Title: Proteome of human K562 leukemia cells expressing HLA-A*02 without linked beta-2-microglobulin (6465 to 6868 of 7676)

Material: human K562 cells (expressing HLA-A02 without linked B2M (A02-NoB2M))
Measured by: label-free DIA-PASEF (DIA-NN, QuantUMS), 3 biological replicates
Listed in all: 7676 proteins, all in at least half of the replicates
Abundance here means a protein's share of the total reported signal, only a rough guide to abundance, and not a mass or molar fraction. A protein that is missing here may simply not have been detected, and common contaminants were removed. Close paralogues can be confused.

MAGEA3, Melanoma-associated antigen 3 — 8.4 ppm
ITPKC, Inositol-trisphosphate 3-kinase C — 8.4 ppm
TRAF4, TNF receptor-associated factor 4 — 8.4 ppm
ST7, Suppressor of tumorigenicity 7 protein — 8.4 ppm
MTG2, Mitochondrial ribosome-associated GTPase 2 — 8.4 ppm
SUMF1, Formylglycine-generating enzyme — 8.4 ppm
SKIC2, Superkiller complex protein 2 — 8.4 ppm
SETD7, Histone-lysine N-methyltransferase SETD7 — 8.3 ppm
PEX7, Peroxisomal targeting signal 2 receptor — 8.3 ppm
MSL2, E3 ubiquitin-protein ligase MSL2 — 8.3 ppm
SMARCA1, SWI/SNF-related matrix-associated actin-dependent regulator of chromatin subfamily A member 1 — 8.3 ppm
ZNF184, Zinc finger protein 184 — 8.3 ppm
SEMA4B, Semaphorin-4B — 8.3 ppm
C19orf12, Protein C19orf12 — 8.3 ppm
TFAP4, Transcription factor AP-4 — 8.3 ppm
OSBPL7, Oxysterol-binding protein-related protein 7 — 8.3 ppm
GARRE1, Granule associated Rac and RHOG effector protein 1 — 8.3 ppm
STYX, Serine/threonine/tyrosine-interacting protein — 8.3 ppm
DCUN1D4, DCN1-like protein 4 — 8.3 ppm
CEP120, Centrosomal protein of 120 kDa — 8.3 ppm
KAT5, Histone acetyltransferase KAT5 — 8.3 ppm
STK17B, Serine/threonine-protein kinase 17B — 8.3 ppm
C1GALT1C1, C1GALT1-specific chaperone 1 — 8.3 ppm
SRC, Proto-oncogene tyrosine-protein kinase Src — 8.3 ppm
PSD4, PH and SEC7 domain-containing protein 4 — 8.3 ppm
TIGD2, Tigger transposable element-derived protein 2 — 8.3 ppm
MTERF4, Transcription termination factor 4, mitochondrial — 8.2 ppm
FBXO38, F-box only protein 38 — 8.2 ppm
SLC27A6, Long-chain fatty acid transport protein 6 — 8.2 ppm
DPP8, Dipeptidyl peptidase 8 — 8.2 ppm
CRACR2A, EF-hand calcium-binding domain-containing protein 4B — 8.2 ppm
KAT2A, Histone acetyltransferase KAT2A — 8.2 ppm
STIL, SCL-interrupting locus protein — 8.2 ppm
C18orf32, UPF0729 protein C18orf32 — 8.2 ppm
JAK1, Tyrosine-protein kinase JAK1 — 8.2 ppm
HERPUD2, Homocysteine-responsive endoplasmic reticulum-resident ubiquitin-like domain member 2 protein — 8.2 ppm
MTRF1L, Peptide chain release factor 1-like, mitochondrial — 8.2 ppm
TTC21B, Tetratricopeptide repeat protein 21B — 8.2 ppm
WDR20, WD repeat-containing protein 20 — 8.2 ppm
RNF146, E3 ubiquitin-protein ligase RNF146 — 8.2 ppm
ZNF888, Zinc finger protein 888 — 8.2 ppm
ATG4C, Cysteine protease ATG4C — 8.2 ppm
OXLD1, Oxidoreductase-like domain-containing protein 1 — 8.2 ppm
DNMBP, Dynamin-binding protein — 8.1 ppm
C14orf119, Uncharacterized protein C14orf119 — 8.1 ppm
B4GALT3, Beta-1,4-galactosyltransferase 3 — 8.1 ppm
PAFAH2, Platelet-activating factor acetylhydrolase 2, cytoplasmic — 8.1 ppm
CPNE8, Copine-8 — 8.1 ppm
FEM1B, Protein fem-1 homolog B — 8.1 ppm
ZNF93, Zinc finger protein 93 — 8.1 ppm
SBF1, Myotubularin-related protein 5 — 8.1 ppm
THTPA, Thiamine-triphosphatase — 8.1 ppm
SLC6A9, Sodium- and chloride-dependent glycine transporter 1 — 8 ppm
ATF7IP, Activating transcription factor 7-interacting protein 1 — 8 ppm
APPL2, DCC-interacting protein 13-beta — 8 ppm
SIK3, Serine/threonine-protein kinase SIK3 — 8 ppm
IL10RB, Interleukin-10 receptor subunit beta — 8 ppm
COL15A1, Collagen alpha-1(XV) chain — 8 ppm
TFPI, Tissue factor pathway inhibitor — 8 ppm
UNC13B, Protein unc-13 homolog B — 8 ppm
GPT2, Alanine aminotransferase 2 — 8 ppm
HASPIN, Serine/threonine-protein kinase haspin — 8 ppm
CEP152, Centrosomal protein of 152 kDa — 8 ppm
SS18L1, Calcium-responsive transactivator — 8 ppm
SAC3D1, SAC3 domain-containing protein 1 — 8 ppm
CD276, CD276 antigen — 8 ppm
ATXN7L3, Ataxin-7-like protein 3 — 8 ppm
DTX3L, E3 ubiquitin-protein ligase DTX3L — 8 ppm
NBR1, Next to BRCA1 gene 1 protein — 8 ppm
TMEM208, Transmembrane protein 208 — 8 ppm
JADE3, Protein Jade-3 — 8 ppm
MT-CO3, Cytochrome c oxidase subunit 3 — 8 ppm
CLGN, Calmegin — 8 ppm
DOCK9, Dedicator of cytokinesis protein 9 — 8 ppm
MARCHF6, E3 ubiquitin-protein ligase MARCHF6 — 8 ppm
MYO1F, Unconventional myosin-If — 8 ppm
RBM15B, Putative RNA-binding protein 15B — 8 ppm
BRF2, Transcription factor IIIB 50 kDa subunit — 8 ppm
GEN1, Flap endonuclease GEN homolog 1 — 8 ppm
IFNGR1, Interferon gamma receptor 1 — 8 ppm
KLHL26, Kelch-like protein 26 — 7.9 ppm
DGKQ, Diacylglycerol kinase theta — 7.9 ppm
SDHAF2, Succinate dehydrogenase assembly factor 2, mitochondrial — 7.9 ppm
GFOD1, Glucose-fructose oxidoreductase domain-containing protein 1 — 7.9 ppm, detected in 2 of 3
UNC93B1, Protein unc-93 homolog B1 — 7.9 ppm
RBPMS2, RNA-binding protein with multiple splicing 2 — 7.9 ppm
GRAMD4, GRAM domain-containing protein 4 — 7.9 ppm
TMEM94, Transmembrane protein 94 — 7.9 ppm
PACC1, Proton-activated chloride channel — 7.9 ppm
SLC25A26, Mitochondrial S-adenosylmethionine carrier protein — 7.9 ppm
CLCN6, H(+)/Cl(-) exchange transporter 6 — 7.8 ppm
ARL4A, ADP-ribosylation factor-like protein 4A — 7.8 ppm
DDX11L8, Putative ATP-dependent DNA helicase DDX11-like protein 8 — 7.8 ppm
NUDT6, Nucleoside diphosphate-linked moiety X motif 6 — 7.8 ppm
WDR83, WD repeat domain-containing protein 83 — 7.8 ppm
TMUB2, Transmembrane and ubiquitin-like domain-containing protein 2 — 7.8 ppm
TRIM32, E3 ubiquitin-protein ligase TRIM32 — 7.8 ppm
GGNBP2, Gametogenetin-binding protein 2 — 7.8 ppm
CHTF8, Chromosome transmission fidelity protein 8 homolog — 7.8 ppm
MIIP, Migration and invasion-inhibitory protein — 7.8 ppm
COQ4, Ubiquinone biosynthesis protein COQ4 homolog, mitochondrial — 7.8 ppm
KATNBL1, KATNB1-like protein 1 — 7.8 ppm
PPTC7, Protein phosphatase PTC7 homolog — 7.8 ppm
NXF2, Nuclear RNA export factor 2 — 7.8 ppm
ZNF646, Zinc finger protein 646 — 7.8 ppm
LHPP, Phospholysine phosphohistidine inorganic pyrophosphate phosphatase — 7.8 ppm
ELAC1, Zinc phosphodiesterase ELAC protein 1 — 7.8 ppm
NPRL2, GATOR1 complex protein NPRL2 — 7.8 ppm, detected in 2 of 3
BCAS3, BCAS3 microtubule associated cell migration factor — 7.7 ppm
ZNF689, Zinc finger protein 689 — 7.7 ppm
MTERF1, Transcription termination factor 1, mitochondrial — 7.7 ppm
ZKSCAN4, Zinc finger protein with KRAB and SCAN domains 4 — 7.7 ppm
HABP4, Intracellular hyaluronan-binding protein 4 — 7.7 ppm
ITFG1, T-cell immunomodulatory protein — 7.7 ppm
RNF168, E3 ubiquitin-protein ligase RNF168 — 7.7 ppm
FBXO17, F-box only protein 17 — 7.7 ppm
PIK3C2B, Phosphatidylinositol 4-phosphate 3-kinase C2 domain-containing subunit beta — 7.7 ppm
EIF1, Eukaryotic translation initiation factor 1 — 7.7 ppm
FAM114A1, Protein NOXP20 — 7.7 ppm
FCGRT, IgG receptor FcRn large subunit p51 — 7.7 ppm
C1orf43, Protein C1orf43 — 7.7 ppm
TMEM186, Transmembrane protein 186 — 7.7 ppm
SKI, Ski oncogene — 7.7 ppm
NEK2, Serine/threonine-protein kinase Nek2 — 7.7 ppm
ERF, ETS domain-containing transcription factor ERF — 7.6 ppm
CCDC106, Coiled-coil domain-containing protein 106 — 7.6 ppm
DERL2, Derlin-2 — 7.6 ppm
TBCK, TBC domain-containing protein kinase-like protein — 7.6 ppm
BCL9, B-cell CLL/lymphoma 9 protein — 7.6 ppm
FBXL15, F-box/LRR-repeat protein 15 — 7.6 ppm
ATF6, Cyclic AMP-dependent transcription factor ATF-6 alpha — 7.6 ppm
ZFP62, Zinc finger protein 62 homolog — 7.6 ppm
UBIAD1, UbiA prenyltransferase domain-containing protein 1 — 7.6 ppm
SIX4, Homeobox protein SIX4 — 7.6 ppm
PRDM2, PR domain zinc finger protein 2 — 7.6 ppm
CHSY1, Chondroitin sulfate synthase 1 — 7.6 ppm
C16orf87, UPF0547 protein C16orf87 — 7.6 ppm
NTRK1, High affinity nerve growth factor receptor — 7.5 ppm
CASP7, Caspase-7 — 7.5 ppm
AASDH, Beta-alanine-activating enzyme — 7.5 ppm
STK10, Serine/threonine-protein kinase 10 — 7.5 ppm
MGRN1, E3 ubiquitin-protein ligase MGRN1 — 7.5 ppm
RGS19, Regulator of G-protein signaling 19 — 7.5 ppm
NRDE2, Nuclear exosome regulator NRDE2 — 7.5 ppm
DNAJC25, DnaJ homolog subfamily C member 25 — 7.5 ppm
TRIM47, E3 ubiquitin-protein ligase TRIM47 — 7.5 ppm
ZFYVE28, Lateral signaling target protein 2 homolog — 7.5 ppm
FEZ2, Fasciculation and elongation protein zeta-2 — 7.5 ppm
PIK3AP1, Phosphoinositide 3-kinase adapter protein 1 — 7.5 ppm
ING3, Inhibitor of growth protein 3 — 7.5 ppm
NTAQ1, Protein N-terminal glutamine amidohydrolase — 7.5 ppm
ANKRD39, Ankyrin repeat domain-containing protein 39 — 7.5 ppm
WASF1, Actin-binding protein WASF1 — 7.5 ppm
CENPT, Centromere protein T — 7.5 ppm
JARID2, Protein Jumonji — 7.5 ppm
C2orf69, Mitochondrial protein C2orf69 — 7.5 ppm
CHM, Rab proteins geranylgeranyltransferase component A 1 — 7.5 ppm
ZNF273, Zinc finger protein 273 — 7.5 ppm
SPAG1, Sperm-associated antigen 1 — 7.5 ppm
PACSIN1, Protein kinase C and casein kinase substrate in neurons protein 1 — 7.5 ppm
GALNT6, Polypeptide N-acetylgalactosaminyltransferase 6 — 7.5 ppm
SLC39A10, Zinc transporter ZIP10 — 7.5 ppm
RMDN2, Regulator of microtubule dynamics protein 2 — 7.5 ppm
GALT, Galactose-1-phosphate uridylyltransferase — 7.5 ppm
KLHL12, Kelch-like protein 12 — 7.5 ppm
COP1, E3 ubiquitin-protein ligase COP1 — 7.5 ppm
ASS1, Argininosuccinate synthase — 7.4 ppm
CFH, Complement factor H — 7.4 ppm
KMT2C, Histone-lysine N-methyltransferase 2C — 7.4 ppm
ATAD5, ATPase family AAA domain-containing protein 5 — 7.4 ppm
MARK4, MAP/microtubule affinity-regulating kinase 4 — 7.4 ppm
PKP4, Plakophilin-4 — 7.4 ppm
FGGY, FGGY carbohydrate kinase domain-containing protein — 7.4 ppm
CEP350, Centrosome-associated protein 350 — 7.4 ppm
POM121, Nuclear envelope pore membrane protein POM 121 — 7.4 ppm
C1GALT1, Glycoprotein-N-acetylgalactosamine 3-beta-galactosyltransferase 1 — 7.4 ppm
EPC1, Enhancer of polycomb homolog 1 — 7.4 ppm
SNX13, Sorting nexin-13 — 7.4 ppm
FBXO2, F-box only protein 2 — 7.4 ppm
ZC3H12A, Endoribonuclease ZC3H12A — 7.4 ppm
ZEB1, Zinc finger E-box-binding homeobox 1 — 7.3 ppm
SGPP1, Sphingosine-1-phosphate phosphatase 1 — 7.3 ppm
TEAD3, Transcriptional enhancer factor TEF-5 — 7.3 ppm
MBOAT1, Membrane-bound glycerophospholipid O-acyltransferase 1 — 7.3 ppm
NGRN, Neugrin — 7.3 ppm
PAGR1, PAXIP1-associated glutamate-rich protein 1 — 7.3 ppm
DUSP22, Dual specificity protein phosphatase 22 — 7.3 ppm
CCP110, Centriolar coiled-coil protein of 110 kDa — 7.3 ppm
NR1H2, Oxysterols receptor LXR-beta — 7.3 ppm
CABLES2, CDK5 and ABL1 enzyme substrate 2 — 7.3 ppm
IRF2, Interferon regulatory factor 2 — 7.3 ppm
FBRSL1, Fibrosin-1-like protein — 7.3 ppm
STARD3, StAR-related lipid transfer protein 3 — 7.3 ppm
ACP5, Tartrate-resistant acid phosphatase type 5 — 7.3 ppm
CDKN2AIPNL, CDKN2AIP N-terminal-like protein — 7.3 ppm
BNIP3L, BCL2/adenovirus E1B 19 kDa protein-interacting protein 3-like — 7.3 ppm
BLZF1, Golgin-45 — 7.3 ppm
UNC119, Protein unc-119 homolog A — 7.3 ppm
SIN3B, Paired amphipathic helix protein Sin3b — 7.3 ppm
ECE1, Endothelin-converting enzyme 1 — 7.3 ppm
PCLAF, PCNA-associated factor — 7.3 ppm
CENPX, Centromere protein X — 7.3 ppm
ZNFX1, NFX1-type zinc finger-containing protein 1 — 7.3 ppm
USP6NL, USP6 N-terminal-like protein — 7.2 ppm
SHARPIN, Sharpin — 7.2 ppm
BBX, HMG box transcription factor BBX — 7.2 ppm
FANCG, Fanconi anemia group G protein — 7.2 ppm
APOBEC3D, DNA dC->dU-editing enzyme APOBEC-3D — 7.2 ppm
RASA4, Ras GTPase-activating protein 4 — 7.2 ppm
EDRF1, Erythroid differentiation-related factor 1 — 7.2 ppm
RAB3IP, Rab-3A-interacting protein — 7.2 ppm
BRWD1, Bromodomain and WD repeat-containing protein 1 — 7.2 ppm
VEZT, Vezatin — 7.2 ppm
MAML2, Mastermind-like protein 2 — 7.2 ppm
SDCCAG8, Serologically defined colon cancer antigen 8 — 7.2 ppm
NDST2, Bifunctional heparan sulfate N-deacetylase/N-sulfotransferase 2 — 7.2 ppm
RNASEH1, Ribonuclease H1 — 7.2 ppm
ZNF813, Zinc finger protein 813 — 7.2 ppm
POT1, Protection of telomeres protein 1 — 7.1 ppm
FANCL, E3 ubiquitin-protein ligase FANCL — 7.1 ppm
PRADC1, Protease-associated domain-containing protein 1 — 7.1 ppm
RNF121, E3 ubiquitin ligase RNF121 — 7.1 ppm
ITPR2, Inositol 1,4,5-trisphosphate-gated calcium channel ITPR2 — 7.1 ppm
FAM107B, Protein FAM107B — 7.1 ppm
PITPNM1, Membrane-associated phosphatidylinositol transfer protein 1 — 7.1 ppm
HDAC4, Histone deacetylase 4 — 7.1 ppm
TNFRSF1B, Tumor necrosis factor receptor superfamily member 1B — 7.1 ppm
ARHGAP9, Rho GTPase-activating protein 9 — 7.1 ppm
AGGF1, Angiogenic factor with G patch and FHA domains 1 — 7.1 ppm
MYO18B, Unconventional myosin-XVIIIb — 7.1 ppm
EIF2AK1, Eukaryotic translation initiation factor 2-alpha kinase 1 — 7 ppm
RBM18, Probable RNA-binding protein 18 — 7 ppm
DIP2A, Disco-interacting protein 2 homolog A — 7 ppm
ADAT2, tRNA-specific adenosine deaminase 2 — 7 ppm
CEP41, Centrosomal protein of 41 kDa — 7 ppm
TK2, Thymidine kinase 2, mitochondrial — 7 ppm
SDR39U1, Epimerase family protein SDR39U1 — 7 ppm
DHRSX, Polyprenol dehydrogenase — 7 ppm
MAP3K5, Mitogen-activated protein kinase kinase kinase 5 — 7 ppm
ALG12, Dol-P-Man:Man(7)GlcNAc(2)-PP-Dol alpha-1,6-mannosyltransferase — 7 ppm
STK35, Serine/threonine-protein kinase 35 — 7 ppm
MAP3K6, Mitogen-activated protein kinase kinase kinase 6 — 7 ppm
PKNOX1, Homeobox protein PKNOX1 — 7 ppm
BEX4, Protein BEX4 — 7 ppm
POC5, Centrosomal protein POC5 — 7 ppm
SFXN5, Sideroflexin-5 — 6.9 ppm
WIPI1, WD repeat domain phosphoinositide-interacting protein 1 — 6.9 ppm
SH3BGR, SH3 domain-binding glutamic acid-rich protein — 6.9 ppm
ZFP92, Zinc finger protein 92 homolog — 6.9 ppm
RAB3A, Ras-related protein Rab-3A — 6.9 ppm
AVEN, Cell death regulator Aven — 6.9 ppm
FBXO11, F-box only protein 11 — 6.9 ppm
TRANK1, TPR and ankyrin repeat-containing protein 1 — 6.9 ppm
HMGCR, 3-hydroxy-3-methylglutaryl-coenzyme A reductase — 6.9 ppm
ITFG2, KICSTOR complex protein ITFG2 — 6.9 ppm
MBIP, MAP3K12-binding inhibitory protein 1 — 6.9 ppm
MMACHC, Cyanocobalamin reductase / alkylcobalamin dealkylase — 6.9 ppm
CISD3, CDGSH iron-sulfur domain-containing protein 3, mitochondrial — 6.9 ppm
LIPT2, Octanoyl-[acyl-carrier-protein]:protein N-octanoyltransferase LIPT2, mitochondrial — 6.9 ppm
AP3M2, AP-3 complex subunit mu-2 — 6.9 ppm
IFT88, Intraflagellar transport protein 88 homolog — 6.9 ppm
KAT6A, Histone acetyltransferase KAT6A — 6.9 ppm
MED26, Mediator of RNA polymerase II transcription subunit 26 — 6.9 ppm
OPTN, Optineurin — 6.9 ppm
LARP1B, La-related protein 1B — 6.8 ppm
SAPCD2, Suppressor APC domain-containing protein 2 — 6.8 ppm
CAPN15, Calpain-15 — 6.8 ppm
LBH, Protein LBH — 6.8 ppm
RAB28, Ras-related protein Rab-28 — 6.8 ppm
GYG2, Glycogenin-2 — 6.8 ppm
MDK, Midkine — 6.8 ppm
MSL3, MSL complex subunit 3 — 6.8 ppm
SLC25A44, Solute carrier family 25 member 44 — 6.8 ppm
SHFL, Shiftless antiviral inhibitor of ribosomal frameshifting protein — 6.8 ppm
CNOT6, CCR4-NOT transcription complex subunit 6 — 6.8 ppm
NAP1L5, Nucleosome assembly protein 1-like 5 — 6.8 ppm
KANSL2, KAT8 regulatory NSL complex subunit 2 — 6.8 ppm
NCKAP1L, Nck-associated protein 1-like — 6.8 ppm
GMEB2, Glucocorticoid modulatory element-binding protein 2 — 6.8 ppm
HERPUD1, Homocysteine-responsive endoplasmic reticulum-resident ubiquitin-like domain member 1 protein — 6.8 ppm
DOT1L, Histone-lysine N-methyltransferase, H3 lysine-79 specific — 6.8 ppm
DENND5A, DENN domain-containing protein 5A — 6.8 ppm
MEX3A, RNA-binding protein MEX3A — 6.8 ppm
TEAD4, Transcriptional enhancer factor TEF-3 — 6.8 ppm
CRYL1, Lambda-crystallin homolog — 6.8 ppm
FKBP14, Peptidyl-prolyl cis-trans isomerase FKBP14 — 6.8 ppm
EXTL3, Exostosin-like 3 — 6.8 ppm
PARP4, Protein mono-ADP-ribosyltransferase PARP4 — 6.7 ppm
PTPRJ, Receptor-type tyrosine-protein phosphatase eta — 6.7 ppm
TRIM58, E3 ubiquitin-protein ligase TRIM58 — 6.7 ppm
FBXO28, F-box only protein 28 — 6.7 ppm
AP4M1, AP-4 complex subunit mu-1 — 6.7 ppm
TCF4, Transcription factor 4 — 6.7 ppm
GTF2H2C, General transcription factor IIH subunit 2-like protein — 6.7 ppm
ATF6B, Cyclic AMP-dependent transcription factor ATF-6 beta — 6.7 ppm
SSBP2, Single-stranded DNA-binding protein 2 — 6.7 ppm
HECA, Headcase protein homolog — 6.7 ppm
SRD5A3, Polyprenal reductase — 6.7 ppm
DBF4, Protein DBF4 homolog A — 6.7 ppm
ZDHHC17, Palmitoyltransferase ZDHHC17 — 6.7 ppm
CARD6, Caspase recruitment domain-containing protein 6 — 6.7 ppm
XYLT2, Xylosyltransferase 2 — 6.7 ppm
DNAJC14, DnaJ homolog subfamily C member 14 — 6.7 ppm
CDIN1, CDAN1-interacting nuclease 1 — 6.7 ppm
TCEAL1, Transcription elongation factor A protein-like 1 — 6.7 ppm
IFT27, Intraflagellar transport protein 27 homolog — 6.7 ppm
GZF1, GDNF-inducible zinc finger protein 1 — 6.7 ppm
IFT20, Intraflagellar transport protein 20 homolog — 6.7 ppm
TERF1, Telomeric repeat-binding factor 1 — 6.7 ppm
TBC1D2, TBC1 domain family member 2A — 6.7 ppm
PEX12, Peroxisome assembly protein 12 — 6.7 ppm
OTUD3, OTU domain-containing protein 3 — 6.7 ppm
ESCO1, N-acetyltransferase ESCO1 — 6.6 ppm
MAP3K1, Mitogen-activated protein kinase kinase kinase 1 — 6.6 ppm
ATP9B, Probable phospholipid-transporting ATPase IIB — 6.6 ppm
TGFBR3, Transforming growth factor beta receptor type 3 — 6.6 ppm
NUDT8, Mitochondrial coenzyme A diphosphatase NUDT8 — 6.6 ppm
ZNF48, Zinc finger protein 48 — 6.6 ppm
SARAF, Store-operated calcium entry-associated regulatory factor — 6.6 ppm
MAPK7, Mitogen-activated protein kinase 7 — 6.6 ppm
REXO1, RNA exonuclease 1 homolog — 6.6 ppm
RGP1, RAB6A-GEF complex partner protein 2 — 6.6 ppm
YBEY, Endoribonuclease YbeY — 6.6 ppm
PRR14, Proline-rich protein 14 — 6.6 ppm
CLK4, Dual specificity protein kinase CLK4 — 6.6 ppm
HPS4, BLOC-3 complex member HPS4 — 6.6 ppm
TCEAL4, Transcription elongation factor A protein-like 4 — 6.5 ppm
CARD19, Caspase recruitment domain-containing protein 19 — 6.5 ppm
HMGXB4, HMG domain-containing protein 4 — 6.5 ppm
CAV2, Caveolin-2 — 6.5 ppm
MAGI3, Membrane-associated guanylate kinase, WW and PDZ domain-containing protein 3 — 6.5 ppm
SP140L, Nuclear body protein SP140-like protein — 6.5 ppm
WDFY2, WD repeat and FYVE domain-containing protein 2 — 6.5 ppm
GLT8D1, Glycosyltransferase 8 domain-containing protein 1 — 6.5 ppm
NOL4, Nucleolar protein 4 — 6.5 ppm, detected in 2 of 3
CEP290, Centrosomal protein of 290 kDa — 6.5 ppm
SEL1L3, Protein sel-1 homolog 3 — 6.5 ppm
ZFYVE26, Zinc finger FYVE domain-containing protein 26 — 6.5 ppm
LDLR, Low-density lipoprotein receptor — 6.5 ppm
L3MBTL3, Lethal(3)malignant brain tumor-like protein 3 — 6.5 ppm
SP140, Nuclear body protein SP140 — 6.5 ppm
TECPR1, Tectonin beta-propeller repeat-containing protein 1 — 6.5 ppm
TP53INP2, Tumor protein p53-inducible nuclear protein 2 — 6.5 ppm
PLEKHM2, Pleckstrin homology domain-containing family M member 2 — 6.5 ppm
ZDHHC7, Palmitoyltransferase ZDHHC7 — 6.5 ppm
CHCHD6, MICOS complex subunit MIC25 — 6.4 ppm
AGA, N(4)-(beta-N-acetylglucosaminyl)-L-asparaginase — 6.4 ppm, detected in 2 of 3
RGPD8, RANBP2-like and GRIP domain-containing protein 8 — 6.4 ppm
ALKBH1, Nucleic acid dioxygenase ALKBH1 — 6.4 ppm
HERC3, Probable E3 ubiquitin-protein ligase HERC3 — 6.4 ppm
SOS2, Son of sevenless homolog 2 — 6.4 ppm
CPS1, Carbamoyl-phosphate synthase [ammonia], mitochondrial — 6.4 ppm
MSANTD2, Myb/SANT-like DNA-binding domain-containing protein 2 — 6.4 ppm, detected in 2 of 3
ATRN, Attractin — 6.4 ppm
SREBF1, Sterol regulatory element-binding protein 1 — 6.4 ppm
PHYH, Phytanoyl-CoA dioxygenase, peroxisomal — 6.4 ppm
PCNX3, Pecanex-like protein 3 — 6.4 ppm
GRB7, Growth factor receptor-bound protein 7 — 6.4 ppm
BAHD1, Bromo adjacent homology domain-containing 1 protein — 6.4 ppm
CCDC77, Coiled-coil domain-containing protein 77 — 6.4 ppm
CAMK1D, Calcium/calmodulin-dependent protein kinase type 1D — 6.4 ppm
C7orf25, UPF0415 protein C7orf25 — 6.4 ppm
UBALD2, UBA-like domain-containing protein 2 — 6.4 ppm
KLF3, Krueppel-like factor 3 — 6.4 ppm
DPY19L4, Probable C-mannosyltransferase DPY19L4 — 6.4 ppm
BORCS8, BLOC-1-related complex subunit 8 — 6.4 ppm
KPNA5, Importin subunit alpha-6 — 6.4 ppm
C22orf39, Synaptic plasticity regulator PANTS — 6.3 ppm
PANK3, Pantothenate kinase 3 — 6.3 ppm
ZNF100, Zinc finger protein 100 — 6.3 ppm
INPP5F, Phosphatidylinositide phosphatase SAC2 — 6.3 ppm
KRBA1, Protein KRBA1 — 6.3 ppm
GPR180, Integral membrane protein GPR180 — 6.3 ppm
REXO5, RNA exonuclease 5 — 6.3 ppm
PRR3, Proline-rich protein 3 — 6.3 ppm
B3GNTL1, Queuosine-tRNA galactosyltransferase — 6.3 ppm
GRN, Progranulin — 6.3 ppm
MEF2A, Myocyte-specific enhancer factor 2A — 6.3 ppm
ACCS, 1-aminocyclopropane-1-carboxylate synthase-like protein 1 — 6.3 ppm
LRRC8B, Volume-regulated anion channel subunit LRRC8B — 6.3 ppm
SLC7A11, Cystine/glutamate transporter — 6.3 ppm
PECR, Peroxisomal trans-2-enoyl-CoA reductase — 6.3 ppm
PTEN, Phosphatidylinositol 3,4,5-trisphosphate 3-phosphatase and dual-specificity protein phosphatase PTEN — 6.3 ppm
FBXW2, F-box/WD repeat-containing protein 2 — 6.3 ppm
ALS2, Alsin — 6.3 ppm
KCTD2, BTB/POZ domain-containing protein KCTD2 — 6.2 ppm
ANKRD40, Ankyrin repeat domain-containing protein 40 — 6.2 ppm
ZNF654, Zinc finger protein 654 — 6.2 ppm
SNAPC1, snRNA-activating protein complex subunit 1 — 6.2 ppm
RGS12, Regulator of G-protein signaling 12 — 6.2 ppm
LIMK1, LIM domain kinase 1 — 6.2 ppm
PDE4DIP, Myomegalin — 6.2 ppm
SNX25, Sorting nexin-25 — 6.2 ppm
TAF1B, TATA box-binding protein-associated factor RNA polymerase I subunit B — 6.2 ppm
PHAF1, Phagosome assembly factor 1 — 6.2 ppm
PROSER1, Proline and serine-rich protein 1 — 6.2 ppm
TTPAL, Alpha-tocopherol transfer protein-like — 6.2 ppm
RBL1, Retinoblastoma-like protein 1 — 6.2 ppm
SECISBP2, Selenocysteine insertion sequence-binding protein 2 — 6.2 ppm
RASSF1, Ras association domain-containing protein 1 — 6.2 ppm
PCGF6, Polycomb group RING finger protein 6 — 6.2 ppm
ZBTB34, Zinc finger and BTB domain-containing protein 34 — 6.2 ppm
TNK2, Activated CDC42 kinase 1 — 6.2 ppm
ERMAP, Erythroid membrane-associated protein — 6.2 ppm